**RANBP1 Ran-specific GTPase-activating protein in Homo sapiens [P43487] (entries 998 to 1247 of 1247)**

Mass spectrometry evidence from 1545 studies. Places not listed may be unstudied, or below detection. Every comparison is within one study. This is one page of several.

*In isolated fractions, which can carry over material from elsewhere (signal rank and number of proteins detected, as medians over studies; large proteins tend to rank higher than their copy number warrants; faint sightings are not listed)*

- hippocampus, lysis buffer extract [no. 950 of 4300 (1 study)]
- virions (Zaire ebolavirus with Homo sapiens) [no. 840 of 3300 (1 study)]
- AMO-1 cells, cell surface [no. 840 of 3300 (1 study)]
- iPSC-derived cortical neurons, insoluble fraction [no. 880 of 3200 (1 study)]
- U2OS cells, mitochondrial membranes [no. 960 of 3600 (1 study)]
- MDA-MB-231 cells, membranes [no. 1100 of 4300 (1 study)]
- ASC52telo cells, extracellular vesicles [no. 1000 of 3700 (1 study)]
- retina, lysis buffer extract [no. 1100 of 4400 (1 study)]
- IMR-90 cells, soluble fraction [no. 1600 of 7100 (1 study)]
- HEK293T cells, microsomes [no. 1700 of 6400 (1 study)]
- A549 cells, late endosomes (Homo sapiens with Influenza A virus) [no. 1900 of 7200 (1 study)]
- angular gyrus, sarkosyl-insoluble fraction [no. 2100 of 7500 (1 study)]

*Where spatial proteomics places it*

- cytosol [U2OS cells, NCI-H1568 cells, NCI-H1975 cells, HFFF2 cells, HEK293 cells, SGBS adipocytes, SGBS preadipocytes, THP-1 cells, HaCaT cells, CFBE41o- cells, A549 cells]
- cytoplasm [MRC-5 cells, fibroblasts, liver]

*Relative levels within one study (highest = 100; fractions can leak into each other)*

- haematopoietic and lymphoid cancer cell lines 100, bone cancer cell lines 50, kidney cancer cell lines 40, large intestine cancer cell lines 40, down to biliary tract cancer cell lines 15
- HCC1143 cells 100, HCC38 cells 86, CAL-51 cells 79, SUM149PT cells 69, down to T47D cells 51
- HT-29 cells 100, RKO cells 57, induced pluripotent stem cells 43
- Caki-2 cells 100, ACHN cells 77, A-498 cells 75, Caki-1 cells 70, down to ECRF24 cells 48
- BV-173 cells cell surface 100, REH cells cell surface 89, SUP-B15 cells cell surface 81, KOPN-8 cells cell surface 65, down to EBV B lymphoblastoid cells cell surface 18
- OCI-AML2 cells 100, PLB-985 cells 100, RS4;11 cells 97, KG-1a cells 90, down to MM6 cells 42
- SK-MEL-1 cells 100, SH-4 cells 94, G-361 cells 79, A375 cells 68, down to RPMI-7951 cells 50
- COR-L24 cells 100, TT cells 26, SU.86.86 cells 12, KYSE-270 cells 8
- embryonic stem cells 100, 2102Ep cells 80, foreskin fibroblasts 43
- lateral ganglionic eminence 100, medial ganglionic eminence 60, dorsal subventricular zone 57, cerebellar white matter 38, down to cerebellar cortex 33
- HEK293T cells 100, U2OS cells 89, HCT116 cells 72, RPE1 cells 46
- SNU-182 cells 100, Huh7 cells 26, Hep3B cells 22, HLF cells 19, down to PLC/PRF/5 cells 11
- K562 cells 100, A431 cells 36, Jurkat cells 33, SK-MEL-147 cells 26, down to SK-MEL-2 cells 13
- SW1990 cells 100, Panc 10.05 cells 17, MIA PaCa-2 cells 12, AsPC-1 cells 12, down to PANC-1 cells 5
- PANC-1 cells 100, PANC-1 and stellate cell co-culture 80, pancreatic stellate cells 45
- PANC-1 cells 100, PANC-1 and stellate cell co-culture 96, pancreatic stellate cells 49
- CaOV3 cells 100, JHOC-5 cells 65, A2780 cells 63, IGROV1 cells 55, down to OVSAHO cells 38
- fractions of neural stem cells: whole 100, cytosol 100, nucleus 49
- K562 cells 100, NOMO-1 cells 29, MOLM-16 cells 23
- fractions of HEK293T cells: microsomes 100, REEP5-positive ER membrane vesicles 55, whole 54
- fractions of HEK293T cells: whole 100, microsomes 78, SEC61b-positive ER membrane vesicles 41
- fractions of MDA-MB-231 cells: large extracellular vesicles 100, blebbisomes 70, motile vesicles 62, small extracellular vesicles 47

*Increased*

- human 22Rv1 prostate cancer cells vs human RWPE-1 benign prostate epithelial cells; 22Rv1 prostate cancer cells vs benign RWPE-1 cells, both in MEM: 2.5× (n=3)
- human A375 melanoma cells; BRAF inhibitor-resistant vs sensitive A375 cells: 2.4× (n=3)
- human A375 melanoma cells; gemcitabine (20 nM, 24 h) vs untreated: 2.2× (n=3)
- human A549 cells; PR8 wild-type influenza A virus infection vs mock: 1.5× (n=6)
- human A549 cells; PR8 virus with NS1 F103/M106 infection vs mock: 1.7× (n=6)
- primary human brain astrocytes cultured from healthy cortical tissue; SARS-CoV-2 infection vs mock: 1.4× (n=3)
- primary B cells isolated from human peripheral blood and cultured; EBV infection (2 days) vs uninfected: 1.3× (n=3)
- primary B cells isolated from human peripheral blood and cultured; EBV infection (4 days) vs uninfected: 2.4× (n=3)
- primary B cells isolated from human peripheral blood and cultured; EBV infection (7 days) vs uninfected: 2.3× (n=3)
- primary B cells isolated from human peripheral blood and cultured; EBV infection (14 days) vs uninfected: 1.8× (n=3)
- primary B cells isolated from human peripheral blood and cultured; EBV infection (28 days) vs uninfected: 2.1× (n=3)
- blood plasma fractions of elderly patients after depletion of abundant proteins; activated platelet-rich plasma vs platelet-poor plasma: 2.4× (n=32)
- high-abundance-protein-depleted serum from adult humans; COVID-19 patients vs healthy controls: 1.4× (n=7)
- human Calu-3 cells; SARS-CoV-2 infection (24 h) vs mock: 1.9× (n=3)
- primary chronic lymphocytic leukemia B cells from peripheral blood of patients, cultured ex vivo; 96 h after BCR stimulation vs before stimulation: 1.7× (n=6)
- colon tissue from colorectal cancer patients; colorectal cancer tumor vs adjacent normal tissue: 1.5× (n=45)
- microdissected parenchymal regions of pancreas from pancreatic ductal adenocarcinoma patients; neoplastic parenchyma vs histologically healthy acinar parenchyma: 1.8× (n=9)
- mitochondria isolated from human HEK293 cells; GTPBP8 knockout vs wild type: 1.6× (n=3)
- human HEK293 wild-type cells; hypoxia (1% O2, 1 week) vs normoxia (21% O2): 1.6× (n=3)
- lysosomes purified from human HEK293T cells; LYSET knockout vs wild type: 1.8× (n=3)
- immature hepatocytes (day 16 of differentiation) derived from human embryonic stem cells; HNF4A DNA-binding domain deletion vs wild type, at day 16: 1.7× (n=4)
- human HT-29 colorectal adenocarcinoma cells; 25 µM mitragynine (24 h) vs DMSO vehicle: 1.6× (n=5)
- human HT-29 colorectal adenocarcinoma cells; 50 µM mitragynine (24 h) vs DMSO vehicle: 1.5× (n=5)
- human induced pluripotent stem cells 201B7 vs human dermal fibroblasts HDF1388 in culture; iPSC 201B7 vs parental dermal fibroblasts: 4.8× (n=3)
- small extracellular vesicles from the supernatant of human iPSC-derived astrocytes; JC polyomavirus infection (day 28) vs mock infection: 1.5× (n=4)
- human iPSC-derived (KOLF2.1J) neurons differentiated for 21 days; HSV-1 (MOI 0.1, 5 days) vs mock infection: 1.5× (n=3)
- human iPSC-derived (KOLF2.1J) neurons differentiated for 21 days; HSV-1 (MOI 1, 5 days) vs mock infection: 1.6× (n=3)
- lysosomes isolated by Lyso-IP from human K562 CRISPRi cells (total lysosomal extract); ATP6V1E1 knockdown vs non-targeting control: 1.5× (n=3)
- kidney organoids differentiated from human induced pluripotent stem cells; day 34 vs day 22 of differentiation: 1.6× (n=3)
- human LNCaP prostate cancer cells vs human RWPE-1 benign prostate epithelial cells; LNCaP prostate cancer cells vs benign RWPE-1 cells, both in MEM: 2.4× (n=3)
- early-stage non-small cell lung cancer tumours; squamous cell carcinoma vs adenocarcinoma: 1.3× (n=32)
- laser-microdissected cells from FFPE lymph node tissue of a patient with composite lymphoma; classical Hodgkin lymphoma cells vs small lymphocytic lymphoma cells: 2.4× (n=4, technical repeats)
- neural progenitor cells differentiated from human induced pluripotent stem cells vs human induced pluripotent stem cells; neural progenitor cells vs pluripotent stem cells: 1.6× (n=6)
- human OE33 oesophageal adenocarcinoma cells; radioresistant OE33R vs parental radiosensitive OE33P: 1.5× (n=4)
- formalin-fixed paraffin-embedded pancreas tissue from people; pancreatoblastoma vs normal: 1.6× (n=9)
- laser-microdissected cells from formalin-fixed prostate tissue of a patient with signet ring cell carcinoma; signet ring carcinoma cells vs non-cancerous epithelial cells: 2.3× (n=3)
- human U-2 OS osteosarcoma cells; IFN-γ (24 h) vs untreated control at 24 h: 1.8× (n=3)
- tissue-engineered human veins; reconditioning with whole blood vs decellularized: 2.1× (n=15)

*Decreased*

- human 1BR3-hTERT immortalized fibroblasts; 6 Gy irradiation (48 h) vs untreated, in PBRM1 knockout cells: 1.4× (n=2)
- human A549 lung carcinoma cells (lysate); actinomycin D + nutlin-3a vs untreated: 2.3× (n=3)
- human ASC/TERT1 adipose-derived mesenchymal stem cells carrying an empty vector; osteogenic induction for 14 days vs growth medium (day 0), mock control cells: 1.9× (n=3)
- human ASC/TERT1 adipose-derived mesenchymal stem cells carrying a control shRNA vector; osteogenic induction for 14 days vs growth medium (day 0), control shRNA cells: 1.8× (n=3)
- human bone marrow-derived mesenchymal stromal cells expanded in culture; adipogenic differentiation (14 days) vs undifferentiated: 2.6× (n=5)
- brain tissue from human donors; c9+FTLD-TDP vs healthy control: 1.9× (n=10)
- cortical neurons differentiated from human induced pluripotent stem cells vs neural progenitor cells differentiated from human induced pluripotent stem cells; neurons vs neural progenitor cells: 1.8× (n=6)
- 10-week cortical organoids differentiated from human induced pluripotent stem cells vs human induced pluripotent stem cells (UCLiOO017-A-1 line); cortical organoids (IDMA medium) vs undifferentiated iPSCs: quantified only in iPSC (n=3)
- cultured human cells; STM METTL3 inhibitor vs DMSO: 1.4× (n=4)
- human neocortex-derived neuroepithelial stem cell cultures; 30 days of differentiation vs undifferentiated stem cells: 1.8× (n=3)
- human neocortex-derived neuroepithelial stem cell cultures; 60 days of differentiation vs undifferentiated stem cells: 2.7× (n=3)
- human neocortex-derived neuroepithelial stem cell cultures; 90 days of differentiation vs undifferentiated stem cells: 2.9× (n=3)
- human neocortex-derived neuroepithelial stem cell cultures; 120 days of differentiation vs undifferentiated stem cells: 2× (n=2)
- frontal cortex tissue homogenates from human donors; cerebral amyloid angiopathy vs non-demented controls (Braak 0-3): 1.7× (n=5)
- culture medium of human HaCaT keratinocytes; V8 protease (24 h) vs vehicle control: 2.6× (n=5)
- human HCC827 lung adenocarcinoma cells; gefitinib-resistant HCC827/GR vs parental HCC827: 2.2× (n=3)
- human HEK293 cells; MRPS27 knockout vs wild type: 1.6× (n=4)
- human HEK293T cells; chronic heat stress 39 °C for 4 days vs 37 °C, wild type: 1.6× (n=3)
- human HEK293T cells; cPDS vs untreated: 1.5× (n=5)
- human HEK293T cells; MG132 vs DMSO in cysteine-free medium: 1.8× (n=4)
- human induced pluripotent stem cells undergoing hepatogenic differentiation; day 12 of hepatogenic differentiation vs day 0 undifferentiated: 2.8× (n=4)
- human induced pluripotent stem cells undergoing hepatogenic differentiation; day 12 of HC3X differentiation vs day 0 undifferentiated: 3× (n=4)
- human induced pluripotent stem cells undergoing hepatogenic differentiation; day 20 of HC3X differentiation vs day 0 undifferentiated: 4.5× (n=4)
- 3D spheroids of primary human hepatocytes; serum-free substitute vs fetal bovine serum at seeding, 1 week culture: 1.7× (n=4)
- human HFFF-TERT fibroblasts; MG132 (from 2 h after infection) vs no MG132, in vaccinia virus infection at 12 h: 1.5× (n=3)
- human HMC3 microglial cells; Torin2 (24 h) vs DMSO: 1.6× (n=3)
- human HT-1080 fibrosarcoma cells; miR-940 overexpression vs control pre-miR transfection: 1.7× (n=4)
- induced hepatocytes differentiated from human iPSCs in culture vs human induced pluripotent stem cells; induced hepatocytes vs iPSCs, both control: 2.4× (n=5)
- human hiPSC-derived Ngn2-induced neurons vs human hiPSCs; Ngn2-induced neurons (18 days) vs hiPSCs: 3.9× (n=2)
- human iPSC-derived NGN2-induced glial-free excitatory neurons (igNeurons) differentiated from iPSCs; 9 days of differentiation vs undifferentiated iPSCs: 2.3× (n=3)
- human iPSC-derived NGN2-induced glial-free excitatory neurons (igNeurons) differentiated from iPSCs; day 40 neurons vs undifferentiated iPSCs: 4× (n=3)
- human iPSC-derived cells carrying doxycycline-inducible NGN2, cultured feeder-free; day 7 of neuronal induction vs undifferentiated iPSCs: 1.9× (n=3)
- human iPSC-derived cells carrying doxycycline-inducible NGN2, cultured feeder-free; day 14 of neuronal induction vs undifferentiated iPSCs: 2× (n=3)
- human iPSC-derived cardiomyocytes; day 60 vs day 5 of maturation, wild type: 4.9× (n=3)
- human iPSC-derived cardiomyocytes; day 60 vs day 5 of maturation, cTnC D65A mutant: 3.3× (n=3)
- human induced pluripotent stem cells differentiated into keratinocytes in culture; day 17 of differentiation vs day 0: 2× (n=5)
- human KOLF2.1J iPSCs differentiated into neurons in culture; day 7 of neuronal differentiation vs undifferentiated iPSCs: 2.8× (n=5)
- human KOLF2.1J iPSCs differentiated into neurons in culture; day 10 of neuronal differentiation vs undifferentiated iPSCs: 2.2× (n=5)
- human KOLF2.1J iPSCs differentiated into neurons in culture; day 14 of neuronal differentiation vs undifferentiated iPSCs: 2.8× (n=5)
- human KOLF2.1J iPSCs differentiated into neurons in culture; day 21 of neuronal differentiation vs undifferentiated iPSCs: 3.5× (n=5)
- human KOLF2.1J iPSCs differentiated into neurons in culture; day 28 of neuronal differentiation vs undifferentiated iPSCs: 3.5× (n=5)
- human Ff-I01 iPSCs differentiated into hepatocyte-like cells in 2D culture; day 4 of differentiation vs day 0 iPSCs: 1.4× (n=2)
- human Ff-I01 iPSCs differentiated into hepatocyte-like cells in 2D culture; day 7 of differentiation vs day 0 iPSCs: 2.9× (n=3)
- human Ff-I01 iPSCs differentiated into hepatocyte-like cells in 2D culture; day 9 of differentiation vs day 0 iPSCs: 3× (n=3)
- human Ff-I01 iPSCs differentiated into hepatocyte-like cells in 2D culture; day 11 of differentiation vs day 0 iPSCs: 3× (n=3); this study has 3 more such comparisons
- human K562 cells with SNORD91A gene inactivated; PMA vs untreated, in SNORD91A-inactivated cells: 1.5× (n=4)
- immortalized human KM155C25 skeletal muscle satellite cells; differentiation day 3 (72 h) vs proliferating myoblasts (day -1): 1.4× (n=3)
- immortalized human KM155C25 skeletal muscle satellite cells; differentiation day 4 (96 h) vs proliferating myoblasts (day -1): 1.5× (n=3)
- human LNCaP cells grown in charcoal-stripped serum medium; 10 nM R1881 vs ethanol vehicle: 1.7× (n=3)
- human LUHMES cells differentiated towards neurons in culture; day 15 of differentiation vs day 0, wild type: 1.9× (n=3)
- airway cells laser-microdissected from human lung tissue sections; fibrotic uninvolved airways vs non-fibrotic control airways: 1.6× (n=6)
- monocyte-derived myeloid cells from healthy human blood donors vs monocytes from healthy human blood donors; M1 macrophages vs monocytes: 1.9× (n=3)
- human MCF10A cells; TGF-β1 (10 days) vs untreated: 1.4× (n=2)
- human MDA-MB-231 breast cancer cells; palbociclib (7 days) vs DMSO, in serum-containing medium: 1.8× (n=2)
- human MDA-MB-231 breast cancer cells; palbociclib (7 days) vs DMSO, serum-free medium for the last 24 h: 1.4× (n=3)
- WHO grade I meningioma tumour tissue from patients; formalin-fixed paraffin-embedded vs fresh frozen preservation: 2.1× (n=8)
- human MO3.13 oligodendroglial cell line; PMA vs untreated: 1.8× (n=3)
- primary human myotubes differentiated in culture from skeletal muscle myoblasts in serum-free medium; day 10 vs day 1 of differentiation, with IGF1: 1.7× (n=4)
- pancreatic cells differentiated in vitro from human embryonic stem cell line HUES8; day 59 duct-like organoids vs day 13 pancreatic progenitors: 1.5× (n=3)
- human PaTu-8902 pancreatic cancer cells; 500 nM brequinar (24 h) vs DMSO: 1.6× (n=3)
- human PaTu-8902 pancreatic cancer cells; 5 uM brequinar (24 h) vs DMSO: 1.8× (n=3)
- human PaTu-8902 pancreatic cancer cells; 500 nM brequinar (7 days) vs DMSO: 1.3× (n=3)
- human PaTu-8902 pancreatic cancer cells; 5 uM brequinar (7 days) vs DMSO: 1.3× (n=3)
- human RC-K8 lymphoma cell clones; ZNF217 knockout vs wild type: 1.8× (n=4)
- human ReNcell neural stem cells differentiated into neurons; day 8 vs day 0 of neuronal induction, 2D culture: 1.5× (n=2)
- human ReNcell neural stem cells differentiated into neurons; day 18 vs day 0 of neuronal induction, 2D culture: 1.7× (n=2)
- human ReNcell neural stem cells differentiated into neurons; day 18 vs day 0 of neuronal induction, 3D culture: 1.5× (n=2)
- human RPE1 cells arrested in G1 with palbociclib; palbociclib 6 days vs 2 days: 1.4× (n=3)
- human SEM B-cell acute lymphoblastic leukemia cells carrying an auxin-inducible degron on CTCF; CTCF degradation by IAA (48 h) vs untreated: 1.5× (n=3)
- human SH-SY5Y neuroblastoma cells; retinoic acid (7 days) vs vehicle: 1.6× (n=3)
- human SH-SY5Y neuroblastoma cells; differentiated vs undifferentiated, wild type: 1.5× (n=3)
- human SH-SY5Y neuroblastoma cells; retinoic acid in 10% FBS for 6 days vs undifferentiated: 2.1× (n=3)
- human SH-SY5Y neuroblastoma cells; retinoic acid then retinoic acid plus TPA in 10% FBS for 6 days vs undifferentiated: 2.2× (n=3)
- human SH-SY5Y neuroblastoma cells; retinoic acid in 3% FBS for 6 days vs undifferentiated: 1.7× (n=3)
- human SH-SY5Y neuroblastoma cells; retinoic acid then retinoic acid plus TPA in 3% FBS for 6 days vs undifferentiated: 1.6× (n=3)
- human SH-SY5Y neuroblastoma cells; differentiation for 10 days vs undifferentiated, wild type: 1.5× (n=3)
- full-thickness skin biopsies from leg wounds of healthy older adults; 2 days after wounding vs 1 day after wounding: 1.5× (n=14)
- patient-derived SU-DIPGXIII diffuse midline glioma cells; FB23-2 (8 µM, 24 h) vs DMSO: 2× (n=3)
- formalin-fixed paraffin-embedded testis biopsies from men with azoospermia; hypospermatogenesis vs obstructive azoospermia with normal spermatogenesis: 1.7× (n=9)
- formalin-fixed paraffin-embedded testis biopsies from men with azoospermia; Sertoli cell only syndrome vs obstructive azoospermia with normal spermatogenesis: 2.9× (n=9)
- formalin-fixed paraffin-embedded testis biopsies from men with azoospermia; Sertoli cell only syndrome vs hypospermatogenesis: 1.6× (n=9)
- culture supernatant of human THP-1 cells; TNF plus cycloheximide (24 h) vs before treatment: 2.2× (n=4)
- PMA-differentiated human THP-1 macrophages vs human THP-1 cells; PMA-differentiated M0 macrophages vs undifferentiated THP-1 monocytes: 1.7× (n=3)
- tumour interstitial fluid from human skin tumour biopsies; squamous cell carcinoma vs basal cell carcinoma: 1.7× (n=7)
- human UM-Chor1 chordoma cells expressing Cas9; TBXT-inhibiting DARPin D4 vs control DARPin E3_5, both with non-targeting sgRNA: 1.7× (n=3)
- human WaGa Merkel cell carcinoma cells; TA shRNA knockdown vs no knockdown, both with doxycycline for 9 days: 2.9× (n=3)
- human WaGa Merkel cell carcinoma cells; TA shRNA knockdown vs wild type (10 days): 1.9× (n=3)

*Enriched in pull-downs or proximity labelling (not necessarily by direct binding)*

- anti-p62 immunoprecipitates from human A549 cells vs IgG control immunoprecipitates from human A549 cells; p62 pull-down vs IgG control, untreated cells: 11× (n=4)
- immunoprecipitates from human chronic lymphocytic leukemia cells vs immunoprecipitates from human B-cell lysates; TCL1A antibody pull-down vs IgG isotype control: quantified only in CLL TCL1A IP (n=3)
- anti-V5 pull-downs from human COV318 ovarian cancer cells; V5-CT45 pull-down vs V5 alone: quantified only in COV318 V5-CT45 (n=3)
- anti-FLAG pull-downs from human cells expressing FLAG-tagged constructs; RP11-433J24.5 microprotein pull-down vs FLAG control: 2.6× (n=3)
- streptavidin pull-downs of biotinylated proteins from cultured human epithelial cells expressing BioID2 constructs; BioID2-CRBN pull-down vs control: 11× (n=5)
- GFP-Trap pull-downs from the membranous fraction of human Hap1 cells; STG-p62 pull-down vs p62 knockout pull-down: 2× (n=3)
- immunoprecipitates from DSP-crosslinked human HCT116 cells; anti-Protrudin immunoprecipitation vs no-antibody control: 2.7× (n=3)
- Sec61b pull-downs from human HEK293 cells; wild-type Sec61b pull-down vs control pull-down: 6.4× (n=2)
- Sec61b pull-downs from human HEK293 cells; wild-type Sec61b pull-down with ER stress-inducing drug vs control pull-down: 8.4× (n=2)
- anti-FLAG pull-downs from human HEK293 cells transfected with FLAG-tagged constructs; FLAG-POLR3B R103H pull-down vs empty FLAG vector, both with riluzole: 2.2× (n=3)
- streptavidin pull-downs of biotinylated proteins from human Flp-In T-REx HEK293 cells; TurboID-TTC5 pull-down vs untagged cells, both DMSO: 2.9× (n=2)
- streptavidin pull-downs of biotinylated proteins from human Flp-In T-REx HEK293 cells; TurboID-SCAPER pull-down vs untagged cells, both with combretastatin A4: quantified only in SCAPER CA4 (n=2)
- StrepTactin pull-downs from doxycycline-induced human HEK 293 cells overexpressing a Strep-HA-tagged bait; SLC4A2 pull-down vs GFP alone: quantified only in SLC4A2 (n=2)
- anti-HA immunoprecipitates from human HEK293 Flp-In T-REx FAM136A knockout cells grown on glucose; HA-CCDC127 pull-down vs mock, both in FAM136A knockout cells: quantified only in HA-CCDC127 (n=4)
- streptavidin pull-downs of biotinylated proteins from human HEK293T cells; APEX2-HspB2 with equimolar HspB3 vs APEX2-NLS control: 2.8× (n=2)
- anti-FLAG pull-downs from human HEK293T cells transfected with FLAG-tagged YARS1 vs anti-FLAG pull-downs from human HEK293T cells transfected with FLAG tag only; FLAG-YARS1 pull-down vs FLAG tag alone: quantified only in FLAG-YARS1 (n=3)
- anti-FLAG pull-downs from human HEK293T cells co-expressing Tri1 residues 1-128-Strep; FLAG-TRAF7 WD40 pull-down vs empty FLAG vector, with Tri1 1-128-Strep co-expressed: 3.6× (n=3)
- anti-GFP pull-downs from human HEK293T cells transfected with GFP constructs; BBS6-GFP pull-down vs GFP alone: 2.8× (n=4)
- chromatin RIME pull-downs from human NALM6 B-cell acute lymphoblastic leukemia cells; anti-GR pull-down vs rabbit IgG pull-down, vehicle-treated cells: quantified only in GR vehicle (n=3)
- streptavidin pull-downs from human NB4 promyelocytic leukemia cells differentiated with ATRA for 7 days; BirA-KINDLIN3 vs wild type, both with biotin: quantified only in BirA-KINDLIN3 + biotin (n=3)
- anti-V5 pull-downs from human OVCAR5 ovarian cancer cells; V5-CT45 pull-down vs V5 alone: 2.6× (n=3)
- affinity purifications from human OVCAR5 cells; PPP4R3A-Venus vs Venus alone, V5 control cells, untreated: quantified only in V5 R3A (n=3)
- streptavidin pull-downs from a human pancreatic cell line (KP4, Suit-2 or h6c7) expressing BirA* constructs; BirA*-KRasG12V pull-down vs BirA* alone, cells on plastic dishes: quantified only in KRas plastic (n=3)

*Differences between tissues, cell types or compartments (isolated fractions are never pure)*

- Homo sapiens; embryonal carcinoma cells vs foreskin fibroblasts: 1.9× higher (n=3)
- Homo sapiens; primary adipocytes vs stromal vascular fraction: 1.8× lower (n=7)
- guanidine-HCl extracts of thoracic aortic aneurysm tissue from patients; heparin cation exchange peak vs protein extract: 5× lower (n=4)
- Homo sapiens CD4+ T cells; nucleus vs cytosol, resting cells: 5.2× lower (n=3)
- Homo sapiens CD4+ T cells; membrane/organelle fraction vs cytosol, resting cells: 3.4× lower (n=3)
- cortical brain tissue of healthy adult humans; isolated cerebral vessels vs bulk cortical tissue: 6.1× lower (n=4)
- Homo sapiens cultured cells; nucleus vs cytoplasm in mock-infected cells: 2.9× lower (n=4)
- Homo sapiens; embryonic stem cells vs foreskin fibroblasts: 2.3× higher (n=3)
- Homo sapiens; fibroblasts vs embryonic stem cells: 2.5× lower (n=3)
- laser-capture microdissected formalin-fixed lung tissue from humans; fibroblastic foci vs IPF alveoli: 2.8× higher (n=12)
- Homo sapiens; foreskin fibroblasts vs H9 embryonic stem cells: 1.4× lower (n=3)
- Homo sapiens; foreskin fibroblasts vs HS980 embryonic stem cells: 1.6× lower (n=3)
- Homo sapiens foreskin fibroblasts; nuclear vs cytoplasmic fraction, mock-infected: 2.8× lower (n=3)
- Homo sapiens HEK293F cells; nuclear fraction vs cytoplasmic fraction: 3.6× lower (n=4)
- human HEK293T cells expressing cleavable epitope-tagged REEP5; microsomes vs cell lysate: 1.8× higher (n=3)
- Homo sapiens; HT-29 cells vs iPSCs: 2.3× higher (n=3)
- Homo sapiens; Huh-7 Lunet hepatoma cells vs HEK293 cells: 1.6× lower (n=4)
- Homo sapiens; KURAMOCHI vs CAOV3 cells: 2.6× lower (n=6)
- Homo sapiens; liver sinusoidal endothelial cells vs hepatocytes: 3× higher (n=3)
- Homo sapiens; MCF-7 vs HEK293 cells: 2.4× lower (n=3)
- Homo sapiens; monocytes vs CD8+ T cells: 1.6× higher (n=4)
- human neural stem cells; nucleus vs whole cell input: 1.8× lower (n=4)
- human neural stem cells; nucleus vs cytosol: 2.1× lower (n=4)
- Homo sapiens; hSYN1::dTomato+ neurons vs SOX2::EGFP+ progenitors at day 60: 1.3× lower (n=3)
- Homo sapiens; hSYN1::dTomato+ neurons vs SOX2::EGFP+ progenitors at day 90: 1.5× lower (n=3)
- Homo sapiens; hSYN1::dTomato+ neurons vs SOX2::EGFP+ progenitors at day 120: 1.4× lower (n=3)
- Homo sapiens; PC3 vs 22RV1 cells, both vehicle controls in full medium: 3.3× lower (n=2)
- Homo sapiens; RKO cells vs iPSCs: 1.3× higher (n=3)
- Homo sapiens cell surface; RS4;11 B-ALL cells vs EBV B lymphoblastoid cells: 2.5× higher (n=3)
- Homo sapiens; SCC-25 cells vs HSC-6 cells: 4.9× lower (n=3)
- human SW480 colorectal cancer cells; small extracellular vesicles vs cell lysate: 2.1× lower (n=3)
- human SW480 colorectal cancer cells; large extracellular vesicles vs cell lysate: 1.6× lower (n=3)
- human SW620 colorectal cancer cells; small extracellular vesicles vs cell lysate: 2.6× lower (n=3)
- human SW620 colorectal cancer cells; large extracellular vesicles vs cell lysate: 1.9× lower (n=3)
- human SW620 colorectal cancer cells; small membrane-bound remnants vs cell lysate: 1.9× lower (n=3)
- Homo sapiens trophectoderm stem cells; extruded nanovesicles vs whole cell lysate: 24× lower (n=5)
- Homo sapiens trophectoderm stem cells; extracellular vesicles vs whole cell lysate: 1.6× lower (n=6)

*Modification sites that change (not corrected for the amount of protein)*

- K183 acetylation (P43487): human HAP1 cells; HDAC3 knockout with catalytically inactive HDAC3 vs wild type: 1.4× higher (n=3)
- K190 acetylation (P43487): human JJN3 multiple myeloma cells; KANSL2 knockout vs wild type: 1.6× lower (n=4)
- K76 acetylation (P43487): human HAP1 cells; HDAC3 knockout with catalytically inactive HDAC3 vs wild type: 1.4× lower (n=3)
- S14 phosphorylation (P43487): human 5637 bladder cancer cells; hypoxia and glucose deprivation vs normoxia and glucose-replete: 2.8× lower (n=3)
- S14 phosphorylation (P43487): human SW-480 colorectal adenocarcinoma cells; LB-100 (4 µM, 12 h) vs untreated: 1.7× higher (n=4)
- S14 phosphorylation (P43487): human U251 glioblastoma cells; 10 µM ALGERNON (72 h) vs untreated: 1.6× higher (n=4)
- S171 phosphorylation (P43487): human PANC-1 pancreatic carcinoma cells; vvDD-IL2 vaccinia virus infection vs mock: 3.9× higher (n=4)
- S188 phosphorylation (P43487): human skin-derived mast cells cultured from skin; SCF (8 min) vs untreated: 2.8× lower (n=3)
- S188 phosphorylation (P43487): human skin-derived mast cells cultured from skin; SCF (30 min) vs untreated: 1.9× lower (n=3)
- S188 phosphorylation (P43487): human skin-derived mast cells cultured from foreskin tissue; SCF (8 min) vs untreated: 2.8× lower (n=3)
- S188 phosphorylation (P43487): human skin-derived mast cells cultured from foreskin tissue; SCF (30 min) vs untreated: 1.9× lower (n=3)
- S32 phosphorylation (P43487): mononuclear cells from acute myeloid leukemia patient blood, snap-frozen; overnight delay vs direct processing, both snap-frozen: quantified only in overnight, snap-frozen (n=2)
- S60 phosphorylation (P43487): washed blood platelets from healthy adult volunteers; CRP-XL (10 µg/ml, 5 min) vs resting: 2.3× higher (n=5)
- S60 phosphorylation (P43487): human Jurkat T cells; activation for 15 min vs unstimulated: 2.2× higher (n=3)
- S60 phosphorylation (P43487): human Jurkat T cells; activation for 18 h vs unstimulated: 2× higher (n=3)
- S60 phosphorylation (P43487): human OVCAR-8 ovarian cancer cells; brigatinib (2.5 µM, 24 h) vs untreated: 2.3× lower (n=3)
- S60 phosphorylation (P43487): human retinal pigment epithelial cells; USP7 inhibitor (2 h) vs untreated: 3.7× higher (n=3)
- S60 phosphorylation (P43487): human retinal pigment epithelial cells; USP7 inhibitor (4 h) vs untreated: 6.7× higher (n=2)
- S60 phosphorylation (P43487): human retinal pigment epithelial cells; okadaic acid vs untreated: 3.3× higher (n=3)
- S60 phosphorylation (C9JJ34): human RPE-1 retinal pigment epithelial cells; DYRK1A(WT)-SFB overexpression vs parental: 1.7× lower (n=4)
- S60 phosphorylation (C9JJ34): human RPE-1 retinal pigment epithelial cells; kinase-dead DYRK1A(K188R)-SFB vs wild-type DYRK1A-SFB overexpression: 1.5× higher (n=4)
- S60 phosphorylation (P43487): differentiated human SGBS adipocytes at day 12 vs human SGBS preadipocytes; differentiated adipocytes (solvent) vs preadipocytes: 3× lower (n=4)
- S60 phosphorylation (P43487): human SW-480 colorectal adenocarcinoma cells; LB-100 (4 µM, 12 h) vs untreated: 2.5× higher (n=4)
- S60 phosphorylation (P43487): CMAS knockout THP-1 macrophages stimulated with LPS; lipid-tethered Siglec-9 glycopolypeptide vs vehicle, both with LPS for 5 min: 1.3× higher (n=3)
- T13 phosphorylation (P43487): human SW-480 colorectal adenocarcinoma cells; LB-100 (4 µM, 12 h) vs untreated: 2.1× higher (n=4)
- T13 phosphorylation (P43487): human U251 glioblastoma cells; 10 µM ALGERNON (72 h) vs untreated: 1.6× higher (n=4)
- T15 phosphorylation (P43487): human U251 glioblastoma cells; 10 µM ALGERNON (72 h) vs untreated: 1.6× higher (n=4)
- Y103 phosphotyrosine (P43487): human TMD8 lymphoma cells expressing BTK; pirtobrutinib vs DMSO in wild-type BTK cells: 1.7× lower (n=2)